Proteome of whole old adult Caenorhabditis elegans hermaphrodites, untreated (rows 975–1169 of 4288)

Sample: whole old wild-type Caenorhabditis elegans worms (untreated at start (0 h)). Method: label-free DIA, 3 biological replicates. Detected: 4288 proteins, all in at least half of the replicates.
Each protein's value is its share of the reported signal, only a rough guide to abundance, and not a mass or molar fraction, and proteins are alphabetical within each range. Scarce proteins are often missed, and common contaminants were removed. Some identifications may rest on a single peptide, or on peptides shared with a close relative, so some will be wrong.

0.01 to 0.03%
gene,protein
abf-2,Antibacterial factor-related peptide 2
acdh-1,"Short/branched chain specific acyl-CoA dehydrogenase, mitochondrial"
acly-1,Probable ATP-citrate synthase
adsl-1,Adenylosuccinate lyase
ahsa-1,Activator of Hsp90 ATPase AHSA1-like N-terminal domain-containing protein
aipl-1,Anaphase-promoting complex subunit 4-like WD40 domain-containing protein
alp-1,PDZ and LIM domain protein Zasp
aly-3,Chromatin target of PRMT1 protein C-terminal domain-containing protein
app-1,Xaa-Pro aminopeptidase app-1
arrd-25,Arrestin C-terminal-like domain-containing protein
arx-2,Actin-related protein 2
arx-6,Probable actin-related protein 2/3 complex subunit 4
asg-1,"Probable ATP synthase subunit g 1, mitochondrial"
bckd-1A,"2-oxoisovalerate dehydrogenase subunit alpha, mitochondrial"
C02G6.2,Insulin-degrading enzyme
C05C10.3,"Probable succinyl-CoA:3-ketoacid coenzyme A transferase, mitochondrial"
C05D11.1,Uncharacterized protein C05D11.1
C06A6.4,N-acyl-aliphatic-L-amino acid amidohydrolase
C13F10.7,CCHC-type domain-containing protein
C14C10.5,Proteasome activator complex subunit 4
C25E10.8,TIL domain-containing protein
C27H6.8,MYG1 protein C27H6.8
C29F7.3,UMP-CMP kinase 1
C37C3.2,Eukaryotic translation initiation factor 5
C46C2.5,DUF19 domain-containing protein
cah-4,Alpha-carbonic anhydrase domain-containing protein
cand-1,Cullin-associated NEDD8-dissociated protein 1
cdc-37,Probable Hsp90 co-chaperone cdc37
cdc-48.2,Transitional endoplasmic reticulum ATPase homolog 2
CELE_F17H10.2,MARVEL domain-containing protein
CELE_F18A1.7,Chondroitin proteoglycan 4 domain-containing protein
CELE_F20G2.2,"DeHydrogenases, Short chain"
CELE_F40F8.5,Secreted protein
CELE_F44E7.4,Insulin-degrading enzyme
CELE_F45H10.2,Cytochrome b-c1 complex subunit 8
CELE_F49E2.5,Nucleolar protein 16
CELE_K09E2.3,DUF1513 domain-containing protein
CELE_K09G1.1,MARVEL domain-containing protein
CELE_T09B4.8,"Alanine--glyoxylate aminotransferase 2, mitochondrial"
CELE_T23B3.2,Plasma membrane proteolipid 3
CELE_T28A11.2,T20D4.11-like domain-containing protein
CELE_Y32F6A.5,Retinoid-inducible serine carboxypeptidase
CELE_Y42H9AR.1,PDZ GRASP-type domain-containing protein
CELE_Y47G6A.22,"DeHydrogenases, Short chain"
CELE_Y47G6A.33,C6 domain-containing protein
CELE_Y48G10A.1,S-formylglutathione hydrolase
CELE_Y49E10.21,RAD50-interacting protein 1
CELE_Y62E10A.13,Phosphoserine phosphatase
CELE_ZC443.1,NADP-dependent oxidoreductase domain-containing protein
cest-4,Carboxylesterase type B domain-containing protein
cey-1,CSD domain-containing protein
clec-83,C-type lectin domain-containing protein
clec-88,C-type lectin domain-containing protein 88
clik-2,Calponin-like protein clik-2
clp-1,Calpain clp-1
col-111,Nematode cuticle collagen N-terminal domain-containing protein
copd-1,Probable coatomer subunit delta
copg-1,Probable coatomer subunit gamma
cox-7c,Cytochrome c oxidase polypeptide VIIc
cpr-5,Cathepsin B-like cysteine proteinase 5
cpz-2,cathepsin X
dao-3,"C-1-tetrahydrofolate synthase, cytoplasmic"
dcap-1,mRNA-decapping enzyme 1
dhs-25,(3R)-3-hydroxyacyl-CoA dehydrogenase
dhs-6,Hydroxysteroid dehydrogenase-like protein 2
dhs-9,Dehydrogenase/reductase SDR family member 1
dlc-1,"Dynein light chain 1, cytoplasmic"
dnc-2,Probable dynactin subunit 2
dnj-12,DNaJ domain (Prokaryotic heat shock protein)
drr-2,RRM domain-containing protein
dss-1,Probable 26S proteasome complex subunit dss-1
eif-1.a,Eukaryotic translation initiation factor 4C
eif-2alpha,Eukaryotic translation initiation factor 2 subunit 1
eif-3.K,Eukaryotic translation initiation factor 3 subunit K
emr-1,Emerin homolog 1
ensa-1,mRNA stability protein
erp-44.1,Thioredoxin domain-containing protein
F54F2.9,Uncharacterized protein F54F2.9
fars-3,Phenylalanine--tRNA ligase beta subunit
fln-2,Calponin-homology (CH) domain-containing protein
gld-1,Female germline-specific tumor suppressor gld-1
glrx-5,"Glutaredoxin-related protein 5, mitochondrial"
gpc-2,G protein gamma domain-containing protein
gsnl-1,Gelsolin-like protein 1
gyg-1,Glycogenin-1
har-1,Hemiasterlin resistant protein 1
hcp-2,HoloCentric chromosome binding Protein
hgo-1,"Homogentisate 1,2-dioxygenase"
him-4,Ig-like domain-containing protein
hpo-6,CUB_2 domain-containing protein
idhb-1,"Probable isocitrate dehydrogenase [NAD] subunit beta, mitochondrial"
ife-1,Eukaryotic translation initiation factor 4E-1
ife-2,Eukaryotic translation initiation factor 4E-2
ifet-1,Translational repressor ifet-1
ile-1,ERGIC-53-like protein
imp-2,Intramembrane protease 2
inos-1,Inositol-3-phosphate synthase
ints-7,Integrator complex subunit 7
kcc-1,K+/Cl-Cotransporter
kin-3,Casein kinase II subunit alpha
klc-2,Kinesin light chain
kmo-1,Kynurenine 3-monooxygenase
kola-2,EGF-like domain-containing protein
laf-1,ATP-dependent RNA helicase laf-1
let-721,"Electron transfer flavoprotein-ubiquinone oxidoreductase, mitochondrial"
lin-33,Ras-associating domain-containing protein
lsm-3,U6 snRNA-associated Sm-like protein LSm3
map-2,Methionine aminopeptidase 2
maph-1.2,Microtubule-associated protein futsch
maph-1.3,Microtubule-associated protein futsch
marb-1,Isochorismatase domain-containing protein 1
math-33,Ubiquitin carboxyl-terminal hydrolase 7
mbf-1,HTH cro/C1-type domain-containing protein
mcm-3,DNA replication licensing factor MCM3
mcm-7,DNA replication licensing factor MCM7
mdt-15,Mediator of RNA polymerase II transcription subunit 15
mif-1,L-dopachrome isomerase
mlp-1,Cysteine-rich protein 1
mmcm-1,"Probable methylmalonyl-CoA mutase, mitochondrial"
mog-2,Probable U2 small nuclear ribonucleoprotein A'
mthf-1,Probable methylenetetrahydrofolate reductase (NADPH)
nas-20,Zinc metalloproteinase nas-20
nasp-1,Protein NASP homolog 1
ndua-1,NADH dehydrogenase [ubiquinone] 1 alpha subcomplex subunit 1
ndua-12,Probable NADH dehydrogenase [ubiquinone] 1 alpha subcomplex subunit 12
ndua-2,NADH dehydrogenase [ubiquinone] 1 alpha subcomplex subunit 2
ndua-8,NADH dehydrogenase [ubiquinone] 1 alpha subcomplex subunit 8
nduf-11,Complex I-B14.7
nduf-7,"Probable NADH dehydrogenase [ubiquinone] iron-sulfur protein 7, mitochondrial"
nlt-1,Non-specific lipid-transfer protein-like 1
nol-58,Nop domain-containing protein
nola-3,Putative H/ACA ribonucleoprotein complex subunit 3
nspg-13,DUF19 domain-containing protein
nubp-1,Cytosolic Fe-S cluster assembly factor NUBP1 homolog
nud-1,Nuclear migration protein nudC
nuo-2,"NADH dehydrogenase [ubiquinone] iron-sulfur protein 3, mitochondrial"
nuo-4,"NADH dehydrogenase [ubiquinone] 1 alpha subcomplex subunit 10, mitochondrial"
nuo-5,"NADH-ubiquinone oxidoreductase 75 kDa subunit, mitochondrial"
oig-2,Ig-like domain-containing protein
osm-11,Notch ligand osm-11
pals-26,Protein containing ALS2cr12 (ALS2CR12) signature
pat-2,Integrin alpha pat-2
pat-3,Integrin beta pat-3
pat-6,Paralyzed arrest at two-fold protein 6
paxt-1,Partner of xrn-2 protein 1
pfk-1.1,ATP-dependent 6-phosphofructokinase 1
pgm-3,Phosphoacetylglucosamine mutase
ppw-1,Piwi domain-containing protein
pqn-31,Prion-like-(Q/N-rich)-domain-bearing protein
prp-19,Pre-mRNA-processing factor 19
prps-1,ribose-phosphate diphosphokinase
prx-12,Peroxisome assembly protein 12
qars-1,Probable glutamine--tRNA ligase
rfc-2,Replication factor C subunit 2
rnp-4,RNA-binding protein rnp-4
rnst-2,Ribonuclease T2 protein rnst-2
rop-1,RNA-binding protein RO60
rpia-1,Probable-ribose 5-phosphate isomerase
rpl-23A.1,Large ribosomal subunit protein uL23A
rps-27A,Ubiquitin-like protein 1-ribosomal protein eS31 fusion protein
rpt-2,Probable 26S proteasome regulatory subunit 4
sams-4,Probable S-adenosylmethionine synthase 4
sax-2,MOR2-PAG1_N domain-containing protein
snr-6,Probable small nuclear ribonucleoprotein E
snx-3,Sorting nexin-3
spcs-3,Signal peptidase complex subunit 3
spp-3,Saposin B-type domain-containing protein
spr-2,Suppressor of presenilin-2
sto-1,Stomatin-1
sucg-1,"Succinate--CoA ligase [GDP-forming] subunit beta, mitochondrial"
sup-36,SUPpressor
swsn-1,SWI/SNF complex subunit SMARCC2
T13F2.2,Putative RNA polymerase II transcriptional coactivator
T20B12.7,Anamorsin homolog
tmed-4,GOLD domain-containing protein
tni-3,Troponin I 3
tomm-22,Mitochondrial import receptor subunit TOM22 homolog
tomm-70,Mitochondrial import receptor subunit tomm-70
top-2,DNA topoisomerase 2 top-2
ttr-8,Transthyretin-like family protein
tyr-4,ShKT domain-containing protein
ubc-20,UBC core domain-containing protein
ubxn-2,UBX domain-containing protein 2
ufm-1,Ubiquitin-fold modifier 1
unc-18,Acetylcholine regulator unc-18
unc-95,LIM domain-containing protein unc-95
vbh-1,RNA helicase
vha-4,V-type proton ATPase 21 kDa proteolipid subunit c''
vha-6,V-type proton ATPase 116 kDa subunit a 3
vps-13a,Vacuolar protein sorting-associated protein 13
wago-1,Argonaute protein wago-1
wdr-4,tRNA (guanine-N(7)-)-methyltransferase non-catalytic subunit
Y57G11C.3,Putative 6-phosphogluconolactonase
ZK512.7,Uncharacterized protein ZK512.7
ZK632.4,Probable mannose-6-phosphate isomerase